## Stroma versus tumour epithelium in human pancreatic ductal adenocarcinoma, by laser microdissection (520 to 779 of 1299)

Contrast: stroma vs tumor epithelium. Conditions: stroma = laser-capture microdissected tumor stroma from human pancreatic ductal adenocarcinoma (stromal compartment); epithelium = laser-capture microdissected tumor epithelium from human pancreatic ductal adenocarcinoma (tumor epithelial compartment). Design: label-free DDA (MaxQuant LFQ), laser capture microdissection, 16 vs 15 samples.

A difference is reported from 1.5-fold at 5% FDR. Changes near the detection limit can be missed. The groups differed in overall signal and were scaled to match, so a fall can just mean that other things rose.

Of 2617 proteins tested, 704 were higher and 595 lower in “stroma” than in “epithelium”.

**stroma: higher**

| symbol | name | fold change | same direction in |
| --- | --- | --- | --- |
| RSU1 | Ras suppressor protein 1 | 4x | 16/16 |
| PDGFRB | Platelet-derived growth factor receptor beta | 4x | 15/15 |
| ICAM1 | Intercellular adhesion molecule 1 | 4x | 15/15 |
| CD14 | Monocyte differentiation antigen CD14 | 4x | 15/16 |
| MRC1 | Macrophage mannose receptor 1 | 4x | 14/14 |
| APOD | Apolipoprotein D | 3.9x | 15/16 |
| ALDH1B1 | Aldehyde dehydrogenase X, mitochondrial | 3.9x | 15/16 |
| EHD2 | EH domain-containing protein 2 | 3.9x | 16/16 |
| SORBS3 | Vinexin | 3.9x | 14/14 |
| IGHV5-51 | Immunoglobulin heavy variable 5-51 | 3.9x | 10/10 |
| ACTN1 | Alpha-actinin-1 | 3.8x | 16/16 |
| FBN2/FBN3 | Fibrillin-2 | 3.8x | 9/9 |
| CNN2 | Calponin-2 | 3.8x | 16/16 |
| CD99 | CD99 antigen | 3.8x | 14/14 |
| CDH11 | Cadherin-11 | 3.8x | 15/15 |
| SDC1 | Syndecan-1 | 3.8x | 11/11 |
| GPC4 | Glypican-4 | 3.8x | 13/13 |
| TMED3 | Transmembrane emp24 domain-containing protein 3 | 3.8x | 7/7 |
| PDLIM5 | PDZ and LIM domain protein 5 | 3.8x | 16/16 |
| SH3PXD2B | SH3 and PX domain-containing protein 2B | 3.8x | 9/9 |
| FKBP10 | Peptidyl-prolyl cis-trans isomerase FKBP10 | 3.7x | 15/15 |
| ILK | Scaffold protein ILK | 3.7x | 15/16 |
| MYADM | Myeloid-associated differentiation marker | 3.7x | 16/16 |
| TUBB6 | Tubulin beta-6 chain | 3.7x | 16/16 |
| VCL | Vinculin | 3.7x | 16/16 |
| PGLYRP2 | N-acetylmuramoyl-L-alanine amidase | 3.7x | 15/15 |
| LAMB1 | Laminin subunit beta-1 | 3.7x | 16/16 |
| PTGFRN | Prostaglandin F2 receptor negative regulator | 3.6x | 15/16 |
| C1orf198 | Uncharacterized protein C1orf198 | 3.6x | 8/8 |
| LDHB | L-lactate dehydrogenase B chain | 3.6x | 16/16 |
| BAG3 | BAG family molecular chaperone regulator 3 | 3.6x | 12/12 |
| PHLDB1 | Pleckstrin homology-like domain family B member 1 | 3.6x | 15/15 |
| PDLIM2 | PDZ and LIM domain protein 2 | 3.6x | 10/10 |
| LCP1 | Plastin-2 | 3.6x | 16/16 |
| CAV1/CAV3 | Caveolin-1 | 3.6x | 15/15 |
| IGHV1-46 | Immunoglobulin heavy variable 1-46 | 3.6x | 14/14 |
| SNTB2 | Beta-2-syntrophin | 3.6x | 16/16 |
| PLOD2 | Procollagen-lysine,2-oxoglutarate 5-dioxygenase 2 | 3.6x | 11/11 |
| COX6C | Cytochrome c oxidase subunit 6C | 3.6x | 2/2 |
| FHL3 | Four and a half LIM domains protein 3 | 3.5x | 12/12 |
| FKBP7 | Peptidyl-prolyl cis-trans isomerase FKBP7 | 3.5x | 10/10 |
| TNS3 | Tensin-3 | 3.5x | 7/7 |
| PLS3 | Plastin-3 | 3.5x | 16/16 |
| LPP | Lipoma-preferred partner | 3.5x | 15/16 |
| FKBP9/FKBP9P1 | Peptidyl-prolyl cis-trans isomerase FKBP9 | 3.5x | 16/16 |
| CALB2/CALB1 | Calretinin | 3.5x | 6/8 |
| ITGB5 | Integrin beta-5 | 3.5x | 16/16 |
| CRTAP | Cartilage-associated protein | 3.5x | 16/16 |
| SERPINH1 | Serpin H1 | 3.5x | 16/16 |
| TBC1D2B | TBC1 domain family member 2B | 3.5x | 8/8 |
| BAG2 | BAG family molecular chaperone regulator 2 | 3.5x | 12/12 |
| LXN | Latexin | 3.5x | 13/13 |
| C1QTNF5 | Complement C1q tumor necrosis factor-related protein 5 | 3.5x | 10/10 |
| RAI14 | Ankycorbin | 3.5x | 16/16 |
| DBN1 | Drebrin | 3.5x | 16/16 |
| SERPINF2 | Alpha-2-antiplasmin | 3.4x | 16/16 |
| CD81 | CD81 antigen | 3.4x | 16/16 |
| STAB1 | Stabilin-1 | 3.4x | 10/10 |
| FTH1 | Ferritin heavy chain | 3.4x | 16/16 |
| GPC6 | Glypican-6 | 3.4x | 12/12 |
| CRYAB | Alpha-crystallin B chain | 3.4x | 11/11 |
| CD163 | Scavenger receptor cysteine-rich type 1 protein M130 | 3.4x | 13/13 |
| MPRIP | Myosin phosphatase Rho-interacting protein | 3.4x | 16/16 |
| ELMO2 | Engulfment and cell motility protein 2 | 3.3x | 11/11 |
| PPFIBP1 | Liprin-beta-1 | 3.3x | 14/14 |
| MAP4 | Microtubule-associated protein 4 | 3.3x | 16/16 |
| HK3 | Hexokinase-3 | 3.3x | 12/12 |
| FBLIM1 | Filamin-binding LIM protein 1 | 3.3x | 15/15 |
| SLPI | Antileukoproteinase | 3.3x | 13/13 |
| ORM1 | Alpha-1-acid glycoprotein 1 | 3.3x | 16/16 |
| AZGP1 | Zinc-alpha-2-glycoprotein | 3.3x | 16/16 |
| TIMP1 | Metalloproteinase inhibitor 1 | 3.2x | 15/15 |
| GSDMA | Gasdermin-A | 3.1x | 7/7 |
| CORO1C/CORO6 | Coronin-1C | 3.1x | 16/16 |
| SYNPO | Synaptopodin | 3.1x | 14/14 |
| P3H1 | Prolyl 3-hydroxylase 1 | 3.1x | 9/9 |
| TIGAR | Fructose-2,6-bisphosphatase TIGAR | 3.1x | 6/6 |
| COL18A1 | Collagen alpha-1(XVIII) chain | 3.1x | 16/16 |
| SEPTIN5 | Septin-5 | 3x | 8/8 |
| SERPINC1 | Antithrombin-III | 3x | 16/16 |
| NCF2 | Neutrophil cytosol factor 2 | 3x | 6/6 |
| TUBB3 | Tubulin beta-3 chain | 3x | 16/16 |
| PPP1R12A | Protein phosphatase 1 regulatory subunit 12A | 3x | 16/16 |
| USP29 | Ubiquitin carboxyl-terminal hydrolase 29 | 3x | 9/10 |
| UTRN | Utrophin | 3x | 16/16 |
| SEPTIN11 | Septin-11 | 3x | 16/16 |
| VWF | von Willebrand factor | 3x | 14/14 |
| NXN | Nucleoredoxin | 3x | 12/12 |
| COL4A1/COL4A5 | Collagen alpha-1(IV) chain | 3x | 12/14 |
| FHL2 | Four and a half LIM domains protein 2 | 3x | 14/16 |
| TUBB4A | Tubulin beta-4A chain | 3x | 4/5 |
| PTGIS | Prostacyclin synthase | 2.9x | 16/16 |
| SLC4A1 | Band 3 anion transport protein | 2.9x | 6/6 |
| P4HA2 | Prolyl 4-hydroxylase subunit alpha-2 | 2.9x | 13/13 |
| MYH9 | Myosin-9 | 2.9x | 16/16 |
| EPB41L3 | Band 4.1-like protein 3 | 2.9x | 13/13 |
| PROS1 | Vitamin K-dependent protein S | 2.9x | 14/14 |
| POGLUT3 | Protein O-glucosyltransferase 3 | 2.9x | 4/4 |
| PTPRC | Receptor-type tyrosine-protein phosphatase C | 2.9x | 15/15 |
| NNMT | Nicotinamide N-methyltransferase | 2.9x | 15/16 |
| TIMP3 | Metalloproteinase inhibitor 3 | 2.9x | 15/15 |
| AKR1B1 | Aldo-keto reductase family 1 member B1 | 2.9x | 16/16 |
| MNDA | Myeloid cell nuclear differentiation antigen | 2.8x | 13/16 |
| SERPINA5 | Plasma serine protease inhibitor | 2.8x | 11/11 |
| CDK17 | Cyclin-dependent kinase 17 | 2.8x | 14/14 |
| SH3GL1/SH3GL2 | Endophilin-A2 | 2.8x | 15/15 |
| JAK1/JAK2 | Tyrosine-protein kinase JAK1 | 2.8x | 10/11 |
| LAMC1 | Laminin subunit gamma-1 | 2.8x | 16/16 |
| PYGL | Glycogen phosphorylase, liver form | 2.8x | 16/16 |
| PPP1R18 | Phostensin | 2.8x | 5/5 |
| GSN/DNAI7 | Gelsolin | 2.8x | 16/16 |
| ENAH | Protein enabled homolog | 2.8x | 13/13 |
| PLOD1 | Procollagen-lysine,2-oxoglutarate 5-dioxygenase 1 | 2.7x | 14/16 |
| HCLS1 | Hematopoietic lineage cell-specific protein | 2.7x | 11/12 |
| SRM | Spermidine synthase | 2.7x | 16/16 |
| FECH | Ferrochelatase, mitochondrial | 2.7x | 11/11 |
| CD276 | CD276 antigen | 2.7x | 11/11 |
| LRG1 | Leucine-rich alpha-2-glycoprotein | 2.7x | 12/12 |
| BLVRA | Biliverdin reductase A | 2.7x | 16/16 |
| DAB2 | Disabled homolog 2 | 2.7x | 15/15 |
| DCTN4 | Dynactin subunit 4 | 2.7x | 5/5 |
| MYL12A/MYL12B | Myosin regulatory light chain 12A | 2.6x | 16/16 |
| CHMP6 | Charged multivesicular body protein 6 | 2.6x | 5/5 |
| VAT1 | Synaptic vesicle membrane protein VAT-1 homolog | 2.6x | 16/16 |
| FSCN1 | Fascin | 2.6x | 15/16 |
| NID1 | Nidogen-1 | 2.6x | 15/16 |
| TPM4 | Tropomyosin alpha-4 chain | 2.6x | 16/16 |
| GPX8 | Probable glutathione peroxidase 8 | 2.6x | 9/9 |
| PIP4K2A | Phosphatidylinositol 5-phosphate 4-kinase type-2 alpha | 2.6x | 15/15 |
| GSDME | Gasdermin-E | 2.6x | 11/11 |

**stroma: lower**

| gene | protein | fold change | same direction in |
| --- | --- | --- | --- |
| NDUFV1 | NADH dehydrogenase [ubiquinone] flavoprotein 1, mitochondrial | 2.4x | 12/12 |
| DSP | Desmoplakin | 2.4x | 15/16 |
| HSPD1 | 60 kDa heat shock protein, mitochondrial | 2.4x | 16/16 |
| TRIM28 | Transcription intermediary factor 1-beta | 2.4x | 16/16 |
| SYPL1 | Synaptophysin-like protein 1 | 2.4x | 9/9 |
| NHERF1 | Na(+)/H(+) exchange regulatory cofactor NHE-RF1 | 2.4x | 6/6 |
| FASN | Fatty acid synthase | 2.4x | 16/16 |
| HYOU1 | Hypoxia up-regulated protein 1 | 2.4x | 16/16 |
| RPL18 | Large ribosomal subunit protein eL18 | 2.4x | 16/16 |
| VAPA | Vesicle-associated membrane protein-associated protein A | 2.4x | 12/12 |
| HNRNPA0 | Heterogeneous nuclear ribonucleoprotein A0 | 2.4x | 13/13 |
| ARFGEF1 | Brefeldin A-inhibited guanine nucleotide-exchange protein 1 | 2.3x | 4/4 |
| SLC25A1 | Tricarboxylate transport protein, mitochondrial | 2.3x | 14/14 |
| RBM25 | RNA-binding protein 25 | 2.3x | 10/10 |
| TUFM | Elongation factor Tu, mitochondrial | 2.3x | 16/16 |
| NDUFA9 | NADH dehydrogenase [ubiquinone] 1 alpha subcomplex subunit 9, mitochondrial | 2.3x | 13/14 |
| NUCB2 | Nucleobindin-2 | 2.3x | 13/13 |
| RPL27A | Large ribosomal subunit protein uL15 | 2.3x | 12/12 |
| HSPH1 | Heat shock protein 105 kDa | 2.3x | 16/16 |
| PAFAH1B3 | Platelet-activating factor acetylhydrolase IB subunit alpha1 | 2.3x | 12/12 |
| NOP2 | 28S rRNA (cytosine(4447)-C(5))-methyltransferase | 2.3x | 4/4 |
| JUP | Junction plakoglobin | 2.3x | 15/16 |
| MTCH2 | Mitochondrial carrier homolog 2 | 2.3x | 16/16 |
| LMAN2 | Vesicular integral-membrane protein VIP36 | 2.3x | 16/16 |
| SNRPD2 | Small nuclear ribonucleoprotein Sm D2 | 2.3x | 12/12 |
| SRSF1 | Serine/arginine-rich splicing factor 1 | 2.3x | 16/16 |
| HDAC1 | Histone deacetylase 1 | 2.3x | 10/10 |
| SNRPD1 | Small nuclear ribonucleoprotein Sm D1 | 2.3x | 13/14 |
| PSME3 | Proteasome activator complex subunit 3 | 2.3x | 6/6 |
| DLAT | Dihydrolipoyllysine-residue acetyltransferase component of pyruvate dehydrogenase complex, mitochondrial | 2.3x | 15/15 |
| AFDN | Afadin | 2.3x | 2/2 |
| AP1G1 | AP-1 complex subunit gamma-1 | 2.3x | 15/15 |
| CYB5R1 | NADH-cytochrome b5 reductase 1 | 2.3x | 12/12 |
| SRSF7 | Serine/arginine-rich splicing factor 7 | 2.3x | 16/16 |
| QARS1 | Glutamine--tRNA ligase | 2.3x | 16/16 |
| RAB10 | Ras-related protein Rab-10 | 2.3x | 16/16 |
| G3BP1 | Ras GTPase-activating protein-binding protein 1 | 2.3x | 11/11 |
| ALDH18A1 | Delta-1-pyrroline-5-carboxylate synthase | 2.3x | 14/16 |
| SHMT2 | Serine hydroxymethyltransferase, mitochondrial | 2.2x | 16/16 |
| PRDX3 | Thioredoxin-dependent peroxide reductase, mitochondrial | 2.2x | 16/16 |
| GSTK1 | Glutathione S-transferase kappa 1 | 2.2x | 15/15 |
| ECH1 | Delta(3,5)-Delta(2,4)-dienoyl-CoA isomerase, mitochondrial | 2.2x | 15/15 |
| VDAC3 | Non-selective voltage-gated ion channel VDAC3 | 2.2x | 15/16 |
| DDX23 | Probable ATP-dependent RNA helicase DDX23 | 2.2x | 9/10 |
| PHB2 | Prohibitin-2 | 2.2x | 16/16 |
| TMPO | Lamina-associated polypeptide 2, isoforms beta/gamma | 2.2x | 16/16 |
| DHRS7 | Dehydrogenase/reductase SDR family member 7 | 2.2x | 15/15 |
| SRSF5 | Serine/arginine-rich splicing factor 5 | 2.2x | 4/4 |
| ACAA1 | 3-ketoacyl-CoA thiolase, peroxisomal | 2.2x | 7/7 |
| PDS5B | Sister chromatid cohesion protein PDS5 homolog B | 2.2x | 8/8 |
| UFL1 | E3 UFM1-protein ligase 1 | 2.2x | 16/16 |
| DEK | Protein DEK | 2.2x | 11/11 |
| TAPBP | Tapasin | 2.2x | 6/6 |
| SEC24C | Protein transport protein Sec24C | 2.2x | 12/12 |
| EML2 | Echinoderm microtubule-associated protein-like 2 | 2.2x | 10/10 |
| GOSR1 | Golgi SNAP receptor complex member 1 | 2.2x | 2/2 |
| LYN | Tyrosine-protein kinase Lyn | 2.2x | 7/7 |
| HNRNPA2B1 | Heterogeneous nuclear ribonucleoproteins A2/B1 | 2.2x | 16/16 |
| GFUS | GDP-L-fucose synthase | 2.2x | 14/14 |
| CSE1L | Exportin-2 | 2.2x | 10/14 |
| HNRNPA3 | Heterogeneous nuclear ribonucleoprotein A3 | 2.2x | 16/16 |
| RAB27A | Ras-related protein Rab-27A | 2.2x | 11/11 |
| CMBL | Carboxymethylenebutenolidase homolog | 2.2x | 11/13 |
| VAPB | Vesicle-associated membrane protein-associated protein B/C | 2.2x | 10/10 |
| PPA2 | Inorganic pyrophosphatase 2, mitochondrial | 2.2x | 16/16 |
| MTREX | Exosome RNA helicase MTR4 | 2.1x | 3/3 |
| HNRNPUL2 | Heterogeneous nuclear ribonucleoprotein U-like protein 2 | 2.1x | 15/15 |
| RPS11 | Small ribosomal subunit protein uS17 | 2.1x | 13/14 |
| CHCHD3 | MICOS complex subunit MIC19 | 2.1x | 13/13 |
| VDAC2 | Non-selective voltage-gated ion channel VDAC2 | 2.1x | 16/16 |
| SEL1L | Protein sel-1 homolog 1 | 2.1x | 9/9 |
| FIS1 | Mitochondrial fission 1 protein | 2.1x | 3/3 |
| ECHS1 | Enoyl-CoA hydratase, mitochondrial | 2.1x | 15/15 |
| RPL18A | Large ribosomal subunit protein eL20 | 2.1x | 16/16 |
| DRG1 | Developmentally-regulated GTP-binding protein 1 | 2.1x | 15/15 |
| LRRFIP1 | Leucine-rich repeat flightless-interacting protein 1 | 2.1x | 13/13 |
| ACSL4 | Long-chain-fatty-acid--CoA ligase 4 | 2.1x | 7/7 |
| DECR1 | 2,4-dienoyl-CoA reductase [(3E)-enoyl-CoA-producing], mitochondrial | 2.1x | 14/14 |
| SART3 | Spliceosome associated factor 3, U4/U6 recycling protein | 2.1x | 13/14 |
| RPL17 | Large ribosomal subunit protein uL22 | 2.1x | 13/13 |
| RPS15A | Small ribosomal subunit protein uS8 | 2.1x | 16/16 |
| COX5A | Cytochrome c oxidase subunit 5A, mitochondrial | 2.1x | 11/11 |
| TMED4 | Transmembrane emp24 domain-containing protein 4 | 2.1x | 11/11 |
| NOMO2/NOMO3/NOMO1 | BOS complex subunit NOMO2 | 2.1x | 16/16 |
| SHTN1 | Shootin-1 | 2.1x | 4/4 |
| ETFA | Electron transfer flavoprotein subunit alpha, mitochondrial | 2.1x | 16/16 |
| COX6B1 | Cytochrome c oxidase subunit 6B1 | 2.1x | 6/6 |
| UPF1 | Regulator of nonsense transcripts 1 | 2.1x | 14/15 |
| SAFB | Scaffold attachment factor B1 | 2.1x | 4/4 |
| MACROH2A1 | Core histone macro-H2A.1 | 2.1x | 16/16 |
| NDUFA11 | NADH dehydrogenase [ubiquinone] 1 alpha subcomplex subunit 11 | 2.1x | 9/10 |
| SUCLG2 | Succinate--CoA ligase [GDP-forming] subunit beta, mitochondrial | 2.1x | 15/16 |
| OAS2 | 2'-5'-oligoadenylate synthase 2 | 2.1x | 13/13 |
| SSBP1 | Single-stranded DNA-binding protein, mitochondrial | 2.1x | 14/14 |
| REEP5 | Receptor expression-enhancing protein 5 | 2.1x | 11/11 |
| STOML2 | Stomatin-like protein 2, mitochondrial | 2.1x | 13/14 |
| YBX1/YBX2 | Y-box-binding protein 1 | 2x | 16/16 |
| AP1S1 | AP-1 complex subunit sigma-1A | 2x | 3/3 |
| SNU13 | NHP2-like protein 1 | 2x | 15/15 |
| NONO | Non-POU domain-containing octamer-binding protein | 2x | 14/14 |
| KHDRBS1/KHDRBS2 | KH domain-containing, RNA-binding, signal transduction-associated protein 1 | 2x | 12/12 |
| RUVBL1 | RuvB-like 1 | 2x | 16/16 |
| ETFDH | Electron transfer flavoprotein-ubiquinone oxidoreductase, mitochondrial | 2x | 3/3 |
| MRE11 | Double-strand break repair protein MRE11 | 2x | 5/5 |
| NDUFA8 | NADH dehydrogenase [ubiquinone] 1 alpha subcomplex subunit 8 | 2x | 14/14 |
| POR | NADPH--cytochrome P450 reductase | 2x | 14/14 |
| IDH3A | Isocitrate dehydrogenase [NAD] subunit alpha, mitochondrial | 2x | 10/11 |
| RPRD1B | Regulation of nuclear pre-mRNA domain-containing protein 1B | 2x | 5/6 |
| DDX5 | Probable ATP-dependent RNA helicase DDX5 | 2x | 16/16 |
| GLUD1 | Glutamate dehydrogenase 1, mitochondrial | 2x | 16/16 |
| ARFGAP2 | ADP-ribosylation factor GTPase-activating protein 2 | 2x | 6/6 |
| RPS2 | Small ribosomal subunit protein uS5 | 2x | 16/16 |
| MMUT | Methylmalonyl-CoA mutase, mitochondrial | 2x | 5/5 |
| HSPA9 | Stress-70 protein, mitochondrial | 2x | 16/16 |
| HNRNPA1/HNRNPA1L2 | Heterogeneous nuclear ribonucleoprotein A1 | 2x | 16/16 |
| TOMM22 | Mitochondrial import receptor subunit TOM22 homolog | 2x | 8/9 |
| TMBIM6 | Bax inhibitor 1 | 2x | 5/5 |
| PABPC4/PABPC4L | Polyadenylate-binding protein 4 | 2x | 14/14 |
| ARCN1 | Coatomer subunit delta | 2x | 16/16 |
| SFPQ | Splicing factor, proline- and glutamine-rich | 2x | 16/16 |
| PHB1 | Prohibitin 1 | 2x | 16/16 |
| RPS29 | Small ribosomal subunit protein uS14 | 2x | 2/2 |
| FUBP1 | Far upstream element-binding protein 1 | 2x | 14/14 |
| PACSIN2 | Protein kinase C and casein kinase substrate in neurons protein 2 | 2x | 10/11 |
| RPL7A | Large ribosomal subunit protein eL8 | 2x | 16/16 |
| SNRPE | Small nuclear ribonucleoprotein E | 2x | 11/11 |
| ALYREF | THO complex subunit 4 | 2x | 15/15 |
| SAFB2 | Scaffold attachment factor B2 | 2x | 13/14 |
| XRCC6 | X-ray repair cross-complementing protein 6 | 2x | 16/16 |
| LGALS3 | Galectin-3 | 2x | 16/16 |